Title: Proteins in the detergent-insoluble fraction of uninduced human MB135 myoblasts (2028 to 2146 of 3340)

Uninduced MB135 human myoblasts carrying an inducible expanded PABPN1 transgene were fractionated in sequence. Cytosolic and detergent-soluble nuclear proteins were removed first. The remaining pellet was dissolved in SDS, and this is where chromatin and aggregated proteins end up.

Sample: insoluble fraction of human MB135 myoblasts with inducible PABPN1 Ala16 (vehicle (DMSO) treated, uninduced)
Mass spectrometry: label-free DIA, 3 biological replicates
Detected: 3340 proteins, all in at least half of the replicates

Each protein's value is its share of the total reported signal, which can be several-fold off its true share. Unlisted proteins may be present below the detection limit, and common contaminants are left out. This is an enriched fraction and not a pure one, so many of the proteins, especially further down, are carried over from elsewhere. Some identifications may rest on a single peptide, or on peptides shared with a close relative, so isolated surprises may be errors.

rank,gene,accession,protein name,share (ppm),found in
2028,KIF18B,Q86Y91,Kinesin-like protein KIF18B,7.7,3/3
2029,SDHA,P31040,"Succinate dehydrogenase [ubiquinone] flavoprotein subunit, mitochondrial",7.7,3/3
2030,SGO1,Q5FBB7,Shugoshin 1,7.7,3/3
2031,AK5,Q9Y6K8,Adenylate kinase isoenzyme 5,7.7,3/3
2032,TERF2,Q15554,Telomeric repeat-binding factor 2,7.7,3/3
2033,WTAP,Q15007,Pre-mRNA-splicing regulator WTAP,7.6,3/3
2034,NSDHL,Q15738,"Sterol-4-alpha-carboxylate 3-dehydrogenase, decarboxylating",7.6,3/3
2035,ZNF644,Q9H582,Zinc finger protein 644,7.6,3/3
2036,ERP29,P30040,Endoplasmic reticulum resident protein 29,7.6,3/3
2037,PPP1R12C,Q9BZL4,Protein phosphatase 1 regulatory subunit 12C,7.6,2/3
2038,ACAD9,Q9H845,"Complex I assembly factor ACAD9, mitochondrial",7.6,3/3
2039,TMED10,P49755,Transmembrane emp24 domain-containing protein 10,7.6,3/3
2040,TMEM205,Q6UW68,Transmembrane protein 205,7.6,3/3
2041,ACP1,P24666,Low molecular weight phosphotyrosine protein phosphatase,7.6,3/3
2042,TPD52L2,O43399,Tumor protein D54,7.6,2/3
2043,PSMB3,P49720,Proteasome subunit beta type-3,7.6,2/3
2044,RBM24/RBM38,Q9BX46,RNA-binding protein 24,7.5,3/3
2045,AGO3/AGO2/AGO1,Q9H9G7,Protein argonaute-3,7.5,3/3
2046,CBR1,P16152,Carbonyl reductase [NADPH] 1,7.5,3/3
2047,BUD13,Q9BRD0,BUD13 homolog,7.5,3/3
2048,HADH,Q16836,"Hydroxyacyl-coenzyme A dehydrogenase, mitochondrial",7.5,3/3
2049,TTF1,Q15361,Transcription termination factor 1,7.5,3/3
2050,MYO1E,Q12965,Unconventional myosin-Ie,7.5,3/3
2051,TCF12,Q99081,Transcription factor 12,7.5,3/3
2052,NTPCR,Q9BSD7,Cancer-related nucleoside-triphosphatase,7.5,3/3
2053,MRPS22,P82650,Small ribosomal subunit protein mS22,7.5,3/3
2054,NUDT16L1,Q9BRJ7,Tudor-interacting repair regulator protein,7.4,3/3
2055,AGO2,Q9UKV8,Protein argonaute-2,7.4,3/3
2056,USF2,Q15853,Upstream stimulatory factor 2,7.4,3/3
2057,SDHB,P21912,"Succinate dehydrogenase [ubiquinone] iron-sulfur subunit, mitochondrial",7.4,3/3
2058,YTHDF3/YTHDF1/YTHDF2,Q7Z739,YTH domain-containing family protein 3,7.4,3/3
2059,ARHGEF1,Q92888,Rho guanine nucleotide exchange factor 1,7.4,2/3
2060,TWF1,Q12792,Twinfilin-1,7.4,3/3
2061,YAP1,P46937,Transcriptional coactivator YAP1,7.4,3/3
2062,TRMT2A,Q8IZ69,tRNA (uracil-5-)-methyltransferase homolog A,7.4,3/3
2063,ACTN2,P35609,Alpha-actinin-2,7.4,2/3
2064,BIN1,O00499,Myc box-dependent-interacting protein 1,7.4,3/3
2065,RNPEP,Q9H4A4,Aminopeptidase B,7.4,3/3
2066,DERL1,Q9BUN8,Derlin-1,7.4,3/3
2067,TFIP11,Q9UBB9,Tuftelin-interacting protein 11,7.4,3/3
2068,GLRX3,O76003,Glutaredoxin-3,7.4,3/3
2069,BRD7,Q9NPI1,Bromodomain-containing protein 7,7.4,3/3
2070,KIF5C/KIF5B,O60282,Kinesin heavy chain isoform 5C,7.4,3/3
2071,CWC27,Q6UX04,Spliceosome-associated protein CWC27 homolog,7.3,3/3
2072,GFPT1,Q06210,Glutamine--fructose-6-phosphate aminotransferase [isomerizing] 1,7.3,3/3
2073,MED14,O60244,Mediator of RNA polymerase II transcription subunit 14,7.3,3/3
2074,DMD,P11532,Dystrophin,7.3,3/3
2075,DPYSL3/DPYSL2,Q14195,Dihydropyrimidinase-related protein 3,7.3,3/3
2076,DNAJB11,Q9UBS4,DnaJ homolog subfamily B member 11,7.3,3/3
2077,FDXR,P22570,"NADPH:adrenodoxin oxidoreductase, mitochondrial",7.3,3/3
2078,TMBIM1,Q969X1,Protein lifeguard 3,7.3,3/3
2079,ZZZ3,Q8IYH5,ZZ-type zinc finger-containing protein 3,7.3,3/3
2080,PDLIM1,O00151,PDZ and LIM domain protein 1,7.2,3/3
2081,MCM4,P33991,DNA replication licensing factor MCM4,7.2,2/3
2082,UBQLN4/UBQLN1,Q9NRR5,Ubiquilin-4,7.2,3/3
2083,PPP1R8,Q12972,Nuclear inhibitor of protein phosphatase 1,7.2,2/3
2084,STX12,Q86Y82,Syntaxin-12,7.2,3/3
2085,INTS4,Q96HW7,Integrator complex subunit 4,7.2,3/3
2086,FRG1,Q14331,Protein FRG1,7.2,3/3
2087,GPS1,Q13098,COP9 signalosome complex subunit 1,7.2,3/3
2088,PPT1,P50897,Palmitoyl-protein thioesterase 1,7.2,3/3
2089,SUCLG2,Q96I99,"Succinate--CoA ligase [GDP-forming] subunit beta, mitochondrial",7.2,3/3
2090,RANBP1,P43487,Ran-specific GTPase-activating protein,7.1,2/3
2091,USO1,O60763,General vesicular transport factor p115,7.1,3/3
2092,AIFM1,O95831,"Apoptosis-inducing factor 1, mitochondrial",7.1,3/3
2093,EFR3A,Q14156,Protein EFR3 homolog A,7.1,3/3
2094,AARS1,P49588,"Alanine--tRNA ligase, cytoplasmic",7.1,3/3
2095,ECHS1,P30084,"Enoyl-CoA hydratase, mitochondrial",7.1,3/3
2096,LAMP1,P11279,Lysosome-associated membrane glycoprotein 1,7.1,2/3
2097,SKIC8,Q9GZS3,Superkiller complex protein 8,7.1,3/3
2098,MAVS,Q7Z434,Mitochondrial antiviral-signaling protein,7.1,2/3
2099,UBE2M,P61081,NEDD8-conjugating enzyme Ubc12,7.1,3/3
2100,ATP5PD,O75947,"ATP synthase peripheral stalk subunit d, mitochondrial",7,2/3
2101,RCN2,Q14257,Reticulocalbin-2,7,3/3
2102,GPX1,P07203,Glutathione peroxidase 1,7,3/3
2103,UGGT1,Q9NYU2,UDP-glucose:glycoprotein glucosyltransferase 1,7,3/3
2104,RAB10,P61026,Ras-related protein Rab-10,7,3/3
2105,CDK5RAP2,Q96SN8,CDK5 regulatory subunit-associated protein 2,7,3/3
2106,GALNT7,Q86SF2,N-acetylgalactosaminyltransferase 7,7,2/3
2107,DDX19A,Q9NUU7,ATP-dependent RNA helicase DDX19A,7,3/3
2108,PSMD8,P48556,26S proteasome non-ATPase regulatory subunit 8,7,2/3
2109,FKBP8,Q14318,Peptidyl-prolyl cis-trans isomerase FKBP8,7,2/3
2110,CDC27,P30260,Cell division cycle protein 27 homolog,6.9,3/3
2111,G3BP2,Q9UN86,Ras GTPase-activating protein-binding protein 2,6.9,3/3
2112,SH3GLB1,Q9Y371,Endophilin-B1,6.9,3/3
2113,MRPL37,Q9BZE1,Large ribosomal subunit protein mL37,6.9,3/3
2114,POLR1D,P0DPB6,DNA-directed RNA polymerases I and III subunit RPAC2,6.9,2/3
2115,CAP2,P40123,Adenylyl cyclase-associated protein 2,6.9,3/3
2116,CAMK2B/CAMK2G/CAMK2D,Q13554,Calcium/calmodulin-dependent protein kinase type II subunit beta,6.9,2/3
2117,CENPF,P49454,Centromere protein F,6.9,3/3
2118,DHX16,O60231,Pre-mRNA-splicing factor ATP-dependent RNA helicase DHX16,6.9,3/3
2119,MTPAP,Q9NVV4,"Poly(A) RNA polymerase, mitochondrial",6.9,3/3
2120,TRMT10C,Q7L0Y3,tRNA methyltransferase 10 homolog C,6.9,3/3
2121,ING5,Q8WYH8,Inhibitor of growth protein 5,6.9,2/3
2122,RBM4,Q9BWF3,RNA-binding protein 4,6.9,3/3
2123,QPCTL,Q9NXS2,Glutaminyl-peptide cyclotransferase-like protein,6.8,2/3
2124,CTSA,P10619,Lysosomal protective protein,6.8,3/3
2125,MAD2L1,Q13257,Mitotic spindle assembly checkpoint protein MAD2A,6.8,3/3
2126,GSS,P48637,Glutathione synthetase,6.8,2/3
2127,BNC1,Q01954,Zinc finger protein basonuclin-1,6.8,3/3
2128,MIS18A,Q9NYP9,Protein Mis18-alpha,6.8,2/3
2129,PMF1,Q6P1K2,Polyamine-modulated factor 1,6.8,3/3
2130,BCKDK,O14874,Branched-chain alpha-ketoacid dehydrogenase kinase,6.8,3/3
2131,ANXA11,P50995,Annexin A11,6.8,3/3
2132,NDUFA5,Q16718,NADH dehydrogenase [ubiquinone] 1 alpha subcomplex subunit 5,6.8,3/3
2133,LRCH3,Q96II8,DISP complex protein LRCH3,6.8,2/3
2134,NIN,Q8N4C6,Ninein,6.8,3/3
2135,MRPL50,Q8N5N7,Large ribosomal subunit protein mL50,6.8,3/3
2136,PSMB2,P49721,Proteasome subunit beta type-2,6.8,3/3
2137,TRIR,Q9BQ61,Telomerase RNA component interacting RNase,6.8,3/3
2138,PRDX2,P32119,Peroxiredoxin-2,6.7,3/3
2139,INTS10,Q9NVR2,Integrator complex subunit 10,6.7,3/3
2140,TBL2,Q9Y4P3,Transducin beta-like protein 2,6.7,3/3
2141,CGGBP1,Q9UFW8,CGG triplet repeat-binding protein 1,6.7,2/3
2142,RBM26/RBM27,Q5T8P6,RNA-binding protein 26,6.7,3/3
2143,DCTN1,Q14203,Dynactin subunit 1,6.7,3/3
2144,USP10,Q14694,Ubiquitin carboxyl-terminal hydrolase 10,6.7,3/3
2145,DSN1,Q9H410,Kinetochore-associated protein DSN1 homolog,6.7,3/3
2146,PCM1,Q15154,Pericentriolar material 1 protein,6.7,3/3